UDP-glucuronic acid

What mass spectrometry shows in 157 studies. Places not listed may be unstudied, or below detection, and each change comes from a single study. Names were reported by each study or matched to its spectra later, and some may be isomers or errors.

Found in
• liver (Mus musculus): 16 studies
• infected red blood cells (Plasmodium falciparum with Homo sapiens): 12 studies
• kidney (Mus musculus): 5 studies
• blood plasma (Homo sapiens): 4 studies
• blood serum (Mus musculus): 4 studies
• heart (Mus musculus): 4 studies
• liver (Rattus norvegicus): 4 studies
• blood serum (Homo sapiens): 3 studies
• HEK293 cells (Homo sapiens): 3 studies
• lung (Mus musculus): 3 studies
• cultured cells (Synechococcus elongatus): 3 studies
• liver (Homo sapiens): 2 studies
• urine (Homo sapiens): 2 studies
• skeletal muscle (Homo sapiens): 2 studies
• feces (Homo sapiens): 2 studies
• cerebellum (Homo sapiens): 2 studies
• skeletal muscle (Mus musculus): 2 studies
• RAW264.7 cells (Mus musculus): 2 studies
• blood plasma (Mus musculus): 2 studies
• bone marrow-derived macrophages (Mus musculus): 2 studies
• colon (Mus musculus): 2 studies
• heart (Rattus norvegicus): 2 studies
• hippocampus (Rattus norvegicus): 2 studies
• right ventricle (Rattus norvegicus): 2 studies
• bulb (Allium sativum): 1 study
• cultured cells (Auxenochlorella protothecoides): 1 study
• whole animal (Caenorhabditis elegans): 1 study
• duodenum (Canis lupus familiaris): 1 study
• ileum (Canis lupus familiaris): 1 study
• colon (Canis lupus familiaris): 1 study
• rectum (Canis lupus familiaris): 1 study
• MDCK cells (Canis lupus familiaris): 1 study
• CHO cells (Cricetulus griseus): 1 study
• cultured cells (Cryptococcus neoformans): 1 study
• larva (Danio rerio): 1 study
• brain (Danio rerio): 1 study
• eye (Danio rerio): 1 study
• fin (Danio rerio): 1 study
• heart (Danio rerio): 1 study
• intestine (Danio rerio): 1 study
• liver (Danio rerio): 1 study
• muscle (Danio rerio): 1 study
• blood serum (Danio rerio): 1 study
• cultured cells (Escherichia coli): 1 study
• feces (Felis catus): 1 study
• fruit (Fragaria x ananassa): 1 study
• pancreas (Homo sapiens): 1 study
• MDA-MB-468 cells (Homo sapiens): 1 study
• prostate (Homo sapiens): 1 study
• PC-3 cells (Homo sapiens): 1 study
• K562 cells (Homo sapiens): 1 study
• breast milk (Homo sapiens): 1 study
• HTR-8/SVneo cells (Homo sapiens): 1 study
• fibroblasts (Homo sapiens): 1 study
• blood platelets (Homo sapiens): 1 study
• red blood cells (Homo sapiens): 1 study
• HT-1080 cells (Homo sapiens): 1 study
• MOLM-13 cells (Homo sapiens): 1 study
• hPSC-derived Schwann cells (Homo sapiens): 1 study
• fallopian tube epithelial cells (Homo sapiens): 1 study
• ovarian cancer cells (Homo sapiens): 1 study
• UOK262 cells (Homo sapiens): 1 study
• left ventricle (Homo sapiens): 1 study
• A549 cells (Homo sapiens): 1 study
• A549 cells (Homo sapiens with Rickettsia parkeri): 1 study
• inferior temporal gyrus (Homo sapiens): 1 study
• prostate tumor xenograft (Homo sapiens with Mus musculus): 1 study
• cortical organoids (Homo sapiens): 1 study
• JHOC-5 cells (Homo sapiens): 1 study
• U2OS cells (Homo sapiens): 1 study
• pulmonary artery smooth muscle cells (Homo sapiens): 1 study
• iPSC-derived cardiomyocytes (Homo sapiens): 1 study
• MIA PaCa-2 cells (Homo sapiens): 1 study
• CAR-T cells (Homo sapiens): 1 study
• CAL-51 cells (Homo sapiens): 1 study
• natural killer cells (Homo sapiens): 1 study
• IMR-90 cells (Homo sapiens): 1 study
• HEK293T cells (Homo sapiens): 1 study
• A-498 cells (Homo sapiens): 1 study
• UMRC-2 cells (Homo sapiens): 1 study
• UMRC-6 cells (Homo sapiens): 1 study
• clear cell renal cell carcinoma (Homo sapiens): 1 study
• kidney (Homo sapiens): 1 study
• iPSC-derived forebrain neurons (Homo sapiens): 1 study
• iPSC-derived forebrain excitatory neurons (Homo sapiens): 1 study
• 143B cells (Homo sapiens): 1 study
• 143B cells (Homo sapiens with Saccharomyces cerevisiae): 1 study
• SEM cells (Homo sapiens): 1 study
• NALM-6 cells (Homo sapiens): 1 study
• leaf (Lactuca sativa): 1 study
• fruit (Malus domestica): 1 study
• cecal contents (Mesocricetus auratus): 1 study
• hindbrain (Mus musculus): 1 study
• RAW264.7 cells (Mus musculus with murine norovirus 1): 1 study
• bone marrow (Mus musculus): 1 study
• C2C12 myoblasts (Mus musculus): 1 study
• cecal contents (Mus musculus with Clostridium sporogenes): 1 study
• feces (Mus musculus with Clostridium sporogenes): 1 study
• urine (Mus musculus): 1 study
• soft tissue sarcoma (Mus musculus): 1 study
• intestinal organoids (Mus musculus): 1 study
• cecal contents (Mus musculus with Bacteroides thetaiotaomicron with Clostridium sporogenes with Escherichia coli): 1 study
• cecal contents (Mus musculus with Bacteroides thetaiotaomicron with Clostridium sporogenes with Escherichia coli with Clostridioides difficile): 1 study
• brown adipose tissue (Mus musculus): 1 study
• stress erythroid progenitors (Mus musculus): 1 study
• spleen (Mus musculus): 1 study
• skeletal muscle (tibialis anterior) (Mus musculus): 1 study
• skeletal muscle (upper arm) (Mus musculus): 1 study
• 4T1 cells (Mus musculus): 1 study
• hematopoietic stem and progenitor cells (Mus musculus): 1 study
• tumor-infiltrating neutrophils (Mus musculus): 1 study
• intestinal epithelial cells (Mus musculus): 1 study
• Fh1fl/fl cells (Mus musculus): 1 study
• Fh1-/- cells (Mus musculus): 1 study
• mesenchymal stem cells (Mus musculus): 1 study
• spleen B cells (Mus musculus): 1 study
• cecal contents (Mus musculus): 1 study
• cultured kidney cells (Mus musculus): 1 study
• fetal brain (Mus musculus): 1 study
• fetal heart (Mus musculus): 1 study
• fetal liver (Mus musculus): 1 study
• placenta (Mus musculus): 1 study
• cecum (Mus musculus): 1 study
• small intestine (Mus musculus): 1 study
• embryonic liver (Mus musculus): 1 study
• frontal cortex (Mus musculus): 1 study
• colon mucosa (Mus musculus): 1 study
• quadriceps muscle (Mus musculus): 1 study
• brain (Mus musculus): 1 study
• gastrocnemius muscle (Mus musculus): 1 study
• extensor digitorum longus muscle (Mus musculus): 1 study
• soleus muscle (Mus musculus): 1 study
• 3T3-L1 cells (Mus musculus): 1 study
• natural killer cells (Mus musculus): 1 study
• astrocytes (Mus musculus): 1 study
• small cell lung cancer cells (Mus musculus): 1 study
• CD8+ T cells (Mus musculus): 1 study
• leaf (Ocimum basilicum): 1 study
• cultured cells (Plasmodium falciparum): 1 study
• infected red blood cells (Plasmodium falciparum): 1 study
• cultured cells (Porphyromonas gingivalis): 1 study
• fruit (Prunus armeniaca): 1 study
• duodenum (Rattus norvegicus): 1 study
• ileum (Rattus norvegicus): 1 study
• retina (Rattus norvegicus): 1 study
• renal medulla (Rattus norvegicus): 1 study
• blood serum (Rattus norvegicus): 1 study
• esophageal epithelium (Rattus norvegicus): 1 study
• gastrocnemius muscle (Rattus norvegicus): 1 study
• kidney (Rattus norvegicus): 1 study
• lung (Rattus norvegicus): 1 study
• brown adipose tissue (Rattus norvegicus): 1 study
• white adipose tissue (Rattus norvegicus): 1 study
• cultured cells (Salmonella enterica): 1 study
• fruit (Solanum lycopersicum): 1 study
• gut (microbial community with Mus musculus): 1 study
• feces (microbial community with Canis lupus familiaris): 1 study
• lake water column (microbial community): 1 study

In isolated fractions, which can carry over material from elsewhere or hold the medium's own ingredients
• cultured cells, culture medium (Escherichia coli): 1 study
• mesenchymal stem cells, cytosol (Mus musculus): 1 study
• mesenchymal stem cells, mitochondria (Mus musculus): 1 study

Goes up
• MDI differentiation day 2 vs undifferentiated, in mouse 3T3-L1 cells: 1.6x (n=3)
• IL-1α (6 h) vs vehicle, in primary astrocytes cultured from cortex and hippocampus of postnatal wild-type mice: 1.5x (n=4)
• trauma patients vs healthy volunteers, in serum from adult volunteers vs serum from healthy adult volunteers: 2.3x (n=6)
• LPS (24 h) vs untreated, in Nos2 knockout, in mouse bone marrow-derived macrophages: 1.6x (n=5)
• intestinal epithelium-specific TIGAR knockout vs wild type, both with DSS, in colon tissue of TIGAR-floxed mice: 3.8x (n=3)
• OgdA/SsaD succinate-producing strain vs wild type, in Synechococcus elongatus PCC 11801 cells grown at 1% CO2: 2.1x (n=3)
• clindamycin with placebo (days 26-28) vs baseline, in feces of healthy adult domestic shorthair cats: 3.4x (n=8)
• clindamycin with synbiotic (days 26-28) vs baseline, in feces of healthy adult domestic shorthair cats: 3x (n=8)
• Fh1 knockout vs Fh1fl/fl, both with non-targeting siRNA, in mouse Fh1-/- kidney-derived cell clones CL1 and CL19 vs mouse Fh1fl/fl kidney-derived cells: 4.8x (n=5)
• nephron progenitor Tsc1 knockout vs wild type, both vehicle, in kidneys of newborn (P0) mice: 1.5x (n=7)
• daytime feeding vs night feeding, collected at ZT23, in liver of adult male C57BL/6 mice: 6x (n=3)
• homocysteine medium (2 h) vs methionine medium, in human MDA-MB-468 breast cancer cells: 1.8x (n=4)
• homocysteine medium (4 h) vs methionine medium, in human MDA-MB-468 breast cancer cells: 1.7x (n=4)
• hypoxia vs normoxia, in mitochondrial fraction of mouse bone marrow mesenchymal stem cells, cultured: 3x (n=4)
• adaptation to 25 uM cystine for 4 weeks vs control, in human MiaPaCa-2 pancreatic cancer cells: 3.4x (n=3)
• monocrotaline with vehicle vs control, in right ventricular free wall of adult male rats: 3.4x (n=10)
• BCS with inosine and uridine vs BCS alone, in human SEM leukemia cells: 1.9x (n=3)
• inosine and uridine vs vehicle, in human SEM leukemia cells: 1.9x (n=3)
• rewatering for 15 days after drought vs well-watered control, in shoots of six-month-old potted Haloxylon salicornicum seedlings: 8x (n=4)
• mdx/mTR vs wild type, in tibialis anterior muscle of mice: 9.7x (n=6)
• SCAP knockout vs wild type, anti-CD40 24 h, in splenic B cells isolated from mice: 1.6x (n=4)

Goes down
• antimycin and myxothiazol (24 h) vs ethanol vehicle, in wild-type cells, in human 143B osteosarcoma cells: 3.7x (n=3)
• antimycin and myxothiazol (24 h) vs ethanol vehicle, in ScURA-expressing cells, in human 143B osteosarcoma cells: 1.5x (n=3)
• MDI differentiation day 8 vs undifferentiated, in mouse 3T3-L1 cells: 2.3x (n=3)
• Idh3b siRNA vs control siRNA, day 7 of differentiation, in mouse 3T3-L1 cells: 1.6x (n=3)
• 4T1-SkM subline vs parental 4T1, in mouse 4T1 breast cancer cells: 1.9x (n=3)
• G6pd knockout vs G6pd control, in activated splenic naive CD8+ T cells from male C57BL/6J mice, cultured with anti-CD3, anti-CD28 and IL-2 for 24 h: 110x (n=3)
• 20 mM phosphate vs low phosphate, both iron-replete, 6 h, in Cryptococcus neoformans H99 cells grown in liquid culture: 3.8x (n=4)
• 20 mM phosphate vs low phosphate, both low-iron, 6 h, in Cryptococcus neoformans H99 cells grown in liquid culture: 4.6x (n=4)
• GPD1 overexpression vs GFP, in human HEK293T cells with reconstituted ChREBP-MLX: 1.6x (n=3)
• P. falciparum-infected vs uninfected red blood cells, both untreated, in magnetically purified Plasmodium falciparum 3D7 trophozoite-infected human red blood cells vs uninfected human red blood cells: 2.2x (n=3, technical repeats)
• Dars2 knockout vs control, both Dars2 fl/fl mice given tamoxifen, in intestinal epithelial cells from the proximal small intestine of adult Dars2 fl/fl mice: 1.5x (n=8)
• warm ischaemia (10-60 min) after resection vs intraoperative in vivo sampling, in human adjacent normal kidney tissue from patients with clear cell renal cell carcinoma: 4.1x (n=5)
• high-fat diet with 1.5% BHA vs high-fat diet alone, in liver of adult male and female C57BL/6J mice: 1.5x (n=14)
• BCS vs vehicle, in human NALM6 leukemia cells: 9.9x (n=3)
• SC144 vs vehicle, both in monocrotaline rats, in right ventricular free wall of adult male rats: 2.6x (n=10)
• BCS vs vehicle, in human SEM leukemia cells: 1.9x (n=3)
• ASCL1-high neuroendocrine floaters vs ASCL1-low non-neuroendocrine stickers, in small cell lung cancer cells derived from Rb1/Trp53 floxed (RP) mouse tumours: 9x (n=10)
• 9 Gy irradiation vs not irradiated, both saline-infused, in spleen of mice: 1.5x (n=4)